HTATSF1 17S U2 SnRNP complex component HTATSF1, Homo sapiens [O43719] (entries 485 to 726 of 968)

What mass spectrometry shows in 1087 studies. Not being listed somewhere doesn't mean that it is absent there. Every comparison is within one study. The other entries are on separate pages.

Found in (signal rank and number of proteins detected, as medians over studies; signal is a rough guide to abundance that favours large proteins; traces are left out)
* skin [no. 2400 of 5200 (3 studies, 1500 to 3200)]
* SU-DIPGXIII cells [no. 1700 of 2600 (1 study)]
* 3D bone model [no. 1900 of 3300 (1 study)]
* LGG275 astrocytoma cells [no. 2400 of 5300 (1 study)]
* SK-OV-3 cells [no. 2200 of 4400 (4 studies, 1700 to 2800)]
* UPMM2 cells [no. 1800 of 3000 (1 study)]
* OVCAR-3 cells [no. 3100 of 8700 (2 studies, 3100 to 3200)]
* Hs 766T cells [no. 1700 of 2700 (1 study)]
* pancreatic cancer cells [no. 2700 of 6300 (3 studies, 1700 to 3100)]
* pancreas [no. 2700 of 6300 (2 studies, 1600 to 3700)]
* limbal epithelial stem cells [no. 2200 of 4100 (1 study)]
* colon [no. 2200 of 4400 (4 studies, 1900 to 2300)]
* adipose tissue mast cells [no. 1800 of 3000 (1 study)]
* D283 Med cells [no. 3300 of 9600 (1 study)]
* UPMM3 cells [no. 1900 of 3200 (1 study)]
* vertebra [no. 2600 of 5700 (1 study)]
* monocyte-derived macrophages [no. 2600 of 5800 (5 studies, 2100 to 3800)]
* MRC-5 cells (Homo sapiens with Simian adenovirus Y25 with Severe acute respiratory syndrome coronavirus 2) [no. 2600 of 5900 (1 study)]
* AGS cells [no. 2500 of 5300 (3 studies, 2400 to 3000)]
* NCI-H1650 cells [no. 2000 of 3300 (1 study)]
* cardiac microtissue [no. 2000 of 3300 (1 study)]
* prostate tumor orthograft (Homo sapiens with Mus musculus) [no. 1800 of 2700 (1 study)]
* coronary artery endothelial cells [no. 2400 of 4800 (2 studies, 1700 to 3100)]
* melanoma [no. 3000 of 7300 (3 studies, 1000 to 3200)]
* OMM2.5 cells [no. 2000 of 3400 (1 study)]
* tumor pericytes [no. 2600 of 5600 (1 study)]
* SK-HEP-1 cells [no. 2100 of 3600 (1 study)]
* colorectal tumor [no. 2200 of 4000 (3 studies, 1500 to 2600)]
* exocrine pancreas [no. 2900 of 6700 (1 study)]
* tonsil [no. 2500 of 5000 (1 study)]
* brain organoids (Homo sapiens with Oropouche virus) [no. 2500 of 5200 (1 study)]
* skull [no. 2500 of 5100 (1 study)]
* proximal tubular epithelial cells [no. 2800 of 6400 (1 study)]
* NIH:OVCAR-3 cells [no. 2500 of 4900 (1 study)]
* endometrium [no. 2200 of 4000 (1 study)]
* skin fibroblasts [no. 2400 of 4500 (5 studies, 2000 to 2700)]
* iPSC-derived astrocytes [no. 3000 of 6800 (4 studies, 2600 to 3400)]
* olfactory mucosa [no. 2100 of 3300 (1 study)]
* enteroids [no. 2900 of 6300 (1 study)]
* 2-cell embryo [no. 2800 of 6100 (1 study)]
* dermal fibroblasts [no. 2800 of 5800 (6 studies, 2200 to 3800)]
* SK-MEL-2 cells [no. 2900 of 6600 (1 study)]
* skin mast cells [no. 2000 of 2900 (1 study)]
* ovarian carcinoma [no. 2400 of 4400 (1 study)]
* lung tumor [no. 2500 of 4700 (3 studies, 2400 to 2500)]
* OVSAHO cells [no. 2600 of 5000 (1 study)]
* transplanted colon organoids [no. 3000 of 6700 (1 study)]
* H1299 cells [no. 3200 of 7500 (2 studies, 2800 to 3600)]
* MRC-5 cells [no. 2500 of 4700 (2 studies, 2400 to 2600)]
* MDA-MB-415 cells [no. 2300 of 4000 (1 study)]
* colon mucosa [no. 2500 of 4600 (2 studies, 2200 to 2700)]
* hepatocytes [no. 2600 of 5200 (2 studies, 2600 to 2700)]
* hippocampal graft (Homo sapiens with Mus musculus) [no. 3200 of 7600 (1 study)]
* OE19 cells [no. 2100 of 3200 (1 study)]
* soleus muscle [no. 2500 of 4700 (2 studies, 1200 to 3800)]
* HPNE cells [no. 2600 of 4900 (1 study)]
* pelvis [no. 2700 of 5400 (1 study)]
* lung adenocarcinoma cells [no. 3100 of 7100 (2 studies, 1500 to 4800)]
* SK-N-BE(2) cells (Homo sapiens with Human alphaherpesvirus 3) [no. 2800 of 5600 (1 study)]
* neutrophils [no. 2100 of 3100 (4 studies, 930 to 3300)]
* brain [no. 3000 of 6300 (1 study)]
* PSN1 cells [no. 3500 of 8900 (1 study)]
* aortic endothelial cells [no. 2900 of 6100 (2 studies, 1500 to 4400)]
* SK-N-BE(2) cells [no. 3000 of 6600 (2 studies, 2700 to 3400)]
* left ventricle [no. 3000 of 6200 (3 studies, 2800 to 3300)]
* colon organoids [no. 2200 of 3300 (3 studies, 1300 to 2800)]
* blood neutrophils [no. 2500 of 4400 (2 studies, 2400 to 2600)]
* 2102Ep cells [no. 2100 of 3200 (1 study)]
* iPSC-derived cortical neurons [no. 2800 of 5500 (2 studies, 2600 to 3000)]
* BJ-5ta cells [no. 3000 of 6400 (1 study)]
* honeycomb cyst airway [no. 2300 of 3500 (1 study)]
* SiHa cells (Homo sapiens with Human papillomavirus type 16) [no. 2400 of 3900 (1 study)]
* subcutaneous adipose tissue [no. 2700 of 4800 (2 studies, 1800 to 3500)]
* keratinocytes [no. 2500 of 4200 (4 studies, 1400 to 2800)]
* SKOV3-IP1 cells [no. 3100 of 6300 (1 study)]
* placenta barrier model [no. 3300 of 7000 (1 study)]
* myotubes [no. 2700 of 4800 (1 study)]
* hepatic progenitor cells [no. 2300 of 3400 (1 study)]
* liver sinusoidal endothelial cells [no. 3200 of 6800 (1 study)]
* bronchial epithelial cells (Homo sapiens with Severe acute respiratory syndrome-related coronavirus) [no. 2900 of 5400 (1 study)]
* pancreatic stellate cells [no. 2600 of 4200 (1 study)]
* KURAMOCHI cells [no. 2800 of 5100 (1 study)]
* brain microvascular endothelial cells [no. 2800 of 4900 (5 studies, 2700 to 3700)]
* monocyte-derived mature dendritic cells (Homo sapiens with Human alphaherpesvirus 2) [no. 2500 of 3900 (1 study)]
* dental pulp stem cells [no. 2600 of 4400 (1 study)]
* bronchial epithelial cells [no. 3000 of 5500 (1 study)]
* Burkitt lymphoma tumor [no. 2800 of 4900 (1 study)]
* RH36 cells [no. 2700 of 4300 (1 study)]
* heart [no. 2600 of 4200 (3 studies, 1900 to 2700)]
* CuFi-5 cells [no. 2500 of 3700 (1 study)]
* OV81.2 cells [no. 3500 of 7200 (1 study)]
* endothelial cells [no. 2700 of 4300 (1 study)]
* bronchial epithelial cells (Homo sapiens with Severe acute respiratory syndrome coronavirus 2) [no. 3000 of 5400 (1 study)]
* MUTZ-3 cells [no. 2700 of 4200 (1 study)]
* iPSC-derived midbrain dopaminergic neurons [no. 3400 of 6800 (2 studies, 2700 to 4100)]
* thoracic aorta [no. 3400 of 6800 (1 study)]
* skeletal muscle [no. 2800 of 4700 (3 studies, 1500 to 3000)]
* iPSC-derived endothelial cells [no. 3400 of 6700 (1 study)]
* liver [no. 3000 of 5300 (8 studies, middle half 2600 to 3800)]
* left atrium [no. 3100 of 5300 (1 study)]
* HepAD38 cells [no. 2800 of 4400 (1 study)]
* head and neck squamous cell carcinoma tumor [no. 4000 of 9200 (1 study)]
* Huh1 cells [no. 3200 of 5900 (2 studies, 2100 to 4400)]
* kidney [no. 3100 of 5400 (2 studies, 3100 to 3200)]
* monocyte-derived mature dendritic cells (Homo sapiens with Human alphaherpesvirus 1) [no. 2700 of 3900 (1 study)]
* dermal lymphatic endothelial cells [no. 2900 of 4600 (1 study)]
* RCC4 cells [no. 3400 of 6300 (1 study)]
* bile duct [no. 2900 of 4600 (1 study)]
* ChiPS4 cells [no. 2700 of 3900 (1 study)]
* PEO1 cells [no. 3500 of 6300 (1 study)]
* adrenal gland [no. 3700 of 6900 (2 studies, 3500 to 3900)]
* cholangiocytes [no. 3800 of 7500 (1 study)]
* cancer-associated fibroblasts [no. 3700 of 6700 (2 studies, 3500 to 3900)]
* CA1 region of hippocampus [no. 3300 of 5300 (1 study)]
* iPSC-derived macrophages [no. 4300 of 9100 (1 study)]
* cerebral cortex [no. 3600 of 6200 (2 studies, 3300 to 3800)]
* EGI-1 cells [no. 3500 of 5800 (1 study)]
* endothelial colony forming cells [no. 4200 of 8300 (1 study)]
* temporal cortex [no. 3200 of 4800 (2 studies, 2900 to 3500)]
* intestinal epithelial cell monolayers [no. 3500 of 5500 (1 study)]
* hepatic stellate cells [no. 3800 of 6400 (1 study)]
* umbilical vein endothelial cells [no. 3600 of 5900 (3 studies, 1200 to 3900)]
* interventricular septum [no. 3500 of 5400 (1 study)]
* HUVEC [no. 4200 of 7500 (4 studies, 2700 to 4400)]
* hippocampus [no. 3500 of 5300 (1 study)]
* brain endothelial cells [no. 4500 of 8500 (1 study)]
* kidney endothelial cells [no. 4500 of 8500 (1 study)]
* cardiac endothelial cells [no. 4500 of 8400 (1 study)]
* white matter [no. 4100 of 6900 (1 study)]
* gingival fibroblasts (Homo sapiens with Human alphaherpesvirus 1) [no. 3600 of 5200 (1 study)]
* lung endothelial cells [no. 4600 of 8500 (1 study)]
* synovial fibroblasts [no. 3900 of 6000 (1 study)]
* liver endothelial cells [no. 4600 of 8400 (1 study)]
* organotypic epidermis [no. 4200 of 6700 (1 study)]
* microglia [no. 4400 of 7200 (1 study)]
* IMR-90 cells [no. 4500 of 7500 (1 study)]
* intestinal organoid monolayers (Homo sapiens with microbial community) [no. 4100 of 6300 (1 study)]
* colon goblet cells [no. 4400 of 6800 (1 study)]
* iPSC-derived dopaminergic neurons [no. 5100 of 8800 (1 study)]
* blood outgrowth endothelial cells [no. 5000 of 8300 (1 study)]
* jejunal enteroids [no. 4500 of 6700 (1 study)]
* OV231 cells [no. 4700 of 7200 (1 study)]

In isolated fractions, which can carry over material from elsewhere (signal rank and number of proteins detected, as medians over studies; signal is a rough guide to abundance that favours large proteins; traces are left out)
* Huh7 cells, cytoplasm [no. 160 of 5700 (1 study)]
* KU812 cells, RNA-binding proteome [no. 120 of 1400 (1 study)]
* HEK293T cells, gel filtration complex fractions [no. 170 of 1500 (1 study)]
* HL-60 cells, nucleus [no. 220 of 1300 (1 study)]
* fibroblasts, nucleus [no. 580 of 6600 (1 study)]
* fibroblasts, nucleus (Homo sapiens with Murine respirovirus) [no. 600 of 6600 (1 study)]
* U2OS cells, nucleus [no. 550 of 3100 (1 study)]
* HAP1 cells, nucleus [no. 490 of 2400 (1 study)]
* Huh7 cells, nucleus [no. 650 of 4200 (1 study)]
* naive pluripotent stem cells, chromatin [no. 750 of 5600 (1 study)]
* HCT116 cells, nucleus [no. 520 of 2500 (2 studies, 260 to 780)]
* K562 cells, NP-40-soluble fraction [no. 770 of 5400 (1 study)]
* A549 cells, nucleus [no. 440 of 1500 (1 study)]
* HBEC34-KT cells, culture medium [no. 810 of 5000 (1 study)]
* MCF7 cells, extracellular vesicles [no. 620 of 2600 (1 study)]
* pancreatic cancer cell lines, cell surface [no. 720 of 3600 (1 study)]
* Jurkat cells, nucleus [no. 530 of 1900 (1 study)]
* HEK293 cells, nucleoplasm [no. 810 of 3700 (2 studies, 730 to 880)]
* foreskin fibroblasts, nucleus [no. 900 of 4500 (1 study)]
* KBM-7 cells, chromatin [no. 830 of 3200 (1 study)]
* BxPC-3 cells, culture medium [no. 740 of 2600 (1 study)]
* ASC52telo cells, extracellular vesicles [no. 910 of 3700 (1 study)]
* rhabdomyosarcoma cells, membranes [no. 1000 of 4500 (1 study)]
* BEAS-2B cells, nucleus [no. 930 of 3600 (1 study)]
* colorectal cancer cell lines, culture medium [no. 1000 of 4100 (1 study)]
* RPE1 cells, chromatin [no. 1200 of 4600 (1 study)]
* HEK293F cells, nucleus [no. 1300 of 5100 (1 study)]
* HEK293 cells, chromatin [no. 1200 of 4500 (1 study)]
* HEK293T cells, microsomes [no. 1600 of 6400 (1 study)]
* fibroblasts, cytosol [no. 1700 of 6100 (1 study)]
* fibroblasts, cytosol (Homo sapiens with Murine respirovirus) [no. 1800 of 5900 (1 study)]

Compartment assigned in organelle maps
* nucleus [NCI-H1568 cells, NCI-H1975 cells, NCI-H2009 cells, NCI-H727 cells, U2OS cells, liver, HEK293 cells, SGBS adipocytes, SGBS preadipocytes, THP-1 cells, CFBE41o- cells]
* nucleosol [HCC827 cells, MCF7 cells, NCI-H322 cells]

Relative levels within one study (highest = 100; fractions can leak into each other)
* embryoid bodies 100, embryonic stem cells 82, foreskin fibroblasts 52
* embryoid bodies 100, embryonic stem cells 85, foreskin fibroblasts 40
* Caki-2 cells 100, Caki-1 cells 96, A-498 cells 65, ECRF24 cells 44, down to ACHN cells 31
* SK-MEL-1 cells 100, RPMI-7951 cells 74, SK-MEL-3 cells 71, G-361 cells 67, down to SH-4 cells 44
* MOLT-14 cells 100, TALL-104 cells 91, ALL-SIL cells 67, A3 cells 57, down to COG-LL-356h cells 26
* KYSE-270 cells 100, COR-L24 cells 53, SU.86.86 cells 45, TT cells 35
* induced pluripotent stem cells 100, iPSC-derived endothelial cells 48, HUVEC 28
* Jurkat cells 100, HEK293T cells 95, SK-N-AS cells 53, CAL-33 cells 34
* HEK293T cells 100, HCT116 cells 61, U2OS cells 36, RPE1 cells 31
* SNU-387 cells 100, PH5CH hepatocytes 63, SNU-182 cells 58, Huh7 cells 56, down to Hep3B cells 42
* Jurkat cells 100, A431 cells 74, MCF7 cells 73, NCI-H1975 cells 71, down to SK-MEL-147 cells 18
* AsPC-1 cells 100, MIA PaCa-2 cells 81, SW1990 cells 76, HPAC cells 68, down to Panc 10.05 cells 11
* SNU-387 cells 100, PH5CH cells 64, PH5CH-LTm cells 62, PH5CM-LTb1 cells 61, down to Hep3B cells 42
* NCI-H23 cells culture medium 100, NCI-H1437 cells culture medium 32, NCI-H1975 cells culture medium 29
* GIN8 cells 100, GIN31 cells 90, GIN28 cells 42
* PANC-1 cells 100, PANC-1 and stellate cell co-culture 73, pancreatic stellate cells 19
* CaOV3 cells 100, IGROV1 cells 88, JHOC-5 cells 68, ES-2 cells 65, down to SK-OV-3 cells 39
* fractions of neural stem cells: cytosol 100, whole 92, nucleus 48
* K562 cells 100, NOMO-1 cells 94, MOLM-16 cells 42
* BT-549 cells 100, MDA-MB-231 cells 90, MCF10A cells 39
* fractions of HEK293T cells: whole 100, REEP5-positive ER membrane vesicles 54, microsomes 51
* fractions of HEK293T cells: whole 100, microsomes 49, SEC61b-positive ER membrane vesicles 44
* fractions of MDA-MB-231 cells: small extracellular vesicles 100, large extracellular vesicles 50, blebbisomes 15, motile vesicles 14

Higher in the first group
* human A549 lung carcinoma cells; PRDX6 knockdown vs control siRNA, both with 4 Gy ionizing radiation: 1.5-fold (n=3)
* primary human brain astrocytes cultured from healthy cortical tissue; HIV-1 and SARS-CoV-2 co-infection vs mock: 1.5-fold (n=3)
* human BT-549 breast cancer cells vs human MCF-10A breast epithelial cells; BT-549 triple-negative breast cancer cells vs non-tumorigenic MCF-10A cells: 2.6-fold (n=9)
* colon tissue from colorectal cancer patients; colorectal cancer tumor vs adjacent normal tissue: 1.8-fold (n=45)
* esophageal biopsies from humans; Barrett's esophagus vs normal esophagus: 2.1-fold (n=5)
* microdissected parenchymal regions of pancreas from pancreatic ductal adenocarcinoma patients; neoplastic parenchyma vs histologically healthy acinar parenchyma: 1.6-fold (n=9)
* patient-derived GNS166 glioma stem cells cultured as adherent neural stem cell cultures; 5 µM FRB44 vs untreated: 2.9-fold (n=4)
* patient-derived GNS166 glioma stem cells cultured as adherent neural stem cell cultures; 5 µM FRB56 vs untreated: 2.9-fold (n=4)
* crude chromatin fraction of human HEK293 cells; heat shock vs control: 3.9-fold (n=3)
* crude chromatin fraction of human HEK293 cells; heat shock followed by recovery vs control: 3-fold (n=3)
* human HEK293T cells; POMGNT1 knockout vs wild type: 2.3-fold (n=5)
* hepatic progenitor cells (day 9 of differentiation) derived from human embryonic stem cells; HNF4A DNA-binding domain deletion vs wild type, at day 9: 1.7-fold (n=4)
* immature hepatocytes (day 16 of differentiation) derived from human embryonic stem cells; HNF4A DNA-binding domain deletion vs wild type, at day 16: 1.5-fold (n=4)
* H9 human embryonic stem cells differentiating into induced neurons by NGN2 induction; day 4 vs day 0 of neuronal differentiation: 1.7-fold (n=2)
* H9 human embryonic stem cells differentiating into induced neurons by NGN2 induction; day 6 vs day 0 of neuronal differentiation: 1.8-fold (n=2)
* H9 human embryonic stem cells differentiating into induced neurons by NGN2 induction; day 8 vs day 0 of neuronal differentiation: 1.7-fold (n=2)
* H9 human embryonic stem cells differentiating into induced neurons by NGN2 induction; day 10 vs day 0 of neuronal differentiation: 1.7-fold (n=2)
* H9 human embryonic stem cells differentiating into induced neurons by NGN2 induction; day 12 vs day 0 of neuronal differentiation: 1.6-fold (n=2)
* human induced pluripotent stem cells 201B7 vs human dermal fibroblasts HDF1388 in culture; iPSC 201B7 vs parental dermal fibroblasts: 2.6-fold (n=3)
* human NGN3-inducible iPSC-derived neurons (NGN3m line) differentiated in culture; day 3 vs day 0 of doxycycline-induced NGN3 differentiation: 1.6-fold (n=3)
* immortalized human KM155C25 skeletal muscle satellite cells; differentiation day 3 (72 h) vs proliferating myoblasts (day -1): 1.5-fold (n=3)
* immortalized human KM155C25 skeletal muscle satellite cells; differentiation day 4 (96 h) vs proliferating myoblasts (day -1): 1.7-fold (n=3)
* liver tissue from patients with hepatocellular carcinoma; hepatocellular carcinoma tumor vs adjacent non-tumor tissue: 2.8-fold (n=124)
* human LUHMES cells differentiated towards neurons in culture; day 15 of differentiation vs day 0, wild type: 1.5-fold (n=3)
* early-stage non-small cell lung cancer tumours; large cell neuroendocrine carcinoma vs adenocarcinoma: 1.6-fold (n=10)
* human MCF7 breast cancer cells; long-term estrogen-deprived (LTED) vs parental, both serum-starved and unstimulated: 1.7-fold (n=3)
* human MCF7 breast cancer cells; tamoxifen-resistant (TAMR) vs parental, both serum-starved and unstimulated: 1.5-fold (n=3)
* human MCF7 breast cancer cells; long-term estrogen-deprived (LTED) cells in their own estrogen-free medium vs parental cells in normal medium: 1.6-fold (n=3)
* human MCF7 breast cancer cells; long-term estrogen deprivation vs parental regular medium: 1.8-fold (n=3)
* human MDA-MB-231 breast cancer cells vs human MCF-10A breast epithelial cells; MDA-MB-231 triple-negative breast cancer cells vs non-tumorigenic MCF-10A cells: 2.3-fold (n=9)
* monocyte-derived myeloid cells from healthy human blood donors; CAF-induced MDSC vs immature dendritic cells: 2.3-fold (n=3)
* primary human myotubes differentiated in culture from skeletal muscle myoblasts in serum-free medium; day 10 vs day 1 of differentiation, with IGF1: 1.5-fold (n=4)
* 3D neural stem cell spheroids derived from human SBAD2 iPSCs by neural induction vs human SBAD2 induced pluripotent stem cells; day 21 neural stem cells vs day 0 iPSCs: 1.7-fold (n=5)
* human PaTu-8988T pancreatic cancer cells; 5 uM brequinar (24 h) vs DMSO: 1.6-fold (n=3)
* human PSN1 pancreatic cancer cells; JNJ-64619178 plus indisulam (96 h) vs DMSO: 1.6-fold (n=8)
* human RD embryonal rhabdomyosarcoma cells; STAU1 knockdown vs control: 3.3-fold (n=3)
* human ReNcell neural stem cells differentiated into neurons; day 18 vs day 0 of neuronal induction, 3D culture: 1.3-fold (n=2)
* human pluripotent stem cells differentiating into cerebral organoids; 4 days vs 0 min of differentiation: 1.5-fold (n=4)
* human pluripotent stem cells differentiating into cerebral organoids; 8 days vs 0 min of differentiation: 1.6-fold (n=4)
* human SW620 colorectal adenocarcinoma cells; Pladienolide B (1.5 nM, 48 h) vs untreated: 1.3-fold (n=3)
* laser-microdissected grey matter of temporal cortex from human post-mortem brain; semantic dementia vs non-demented controls: 1.5-fold (n=22)

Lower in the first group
* human A549 lung carcinoma cells; 4 Gy ionizing radiation vs unirradiated, both control siRNA: 1.5-fold (n=3)
* human A673 Ewing sarcoma cells with doxycycline-inducible EWSR1-FLI1 shRNA; doxycycline-induced EWSR1-FLI1 knockdown vs untreated: 2-fold (n=3)
* primary B cells isolated from human peripheral blood and cultured; EBV infection (2 days) vs uninfected: 1.3-fold (n=3)